PF3D7_1367500 – NADH-cytochrome b5 reductase, putative in Plasmodium falciparum

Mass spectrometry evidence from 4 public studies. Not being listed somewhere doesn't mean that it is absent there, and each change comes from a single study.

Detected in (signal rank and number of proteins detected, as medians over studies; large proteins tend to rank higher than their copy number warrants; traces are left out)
* gametocytes — rank 1300 of 4300 (1 study)
* cultured cells (Plasmodium falciparum with Homo sapiens) — rank 1300 of 2500 (1 study)
* asexual blood stage (Plasmodium falciparum with Homo sapiens) — rank 2300 of 5900 (1 study)
* cultured cells — rank 2100 of 3800 (2 studies, 1700 to 2400)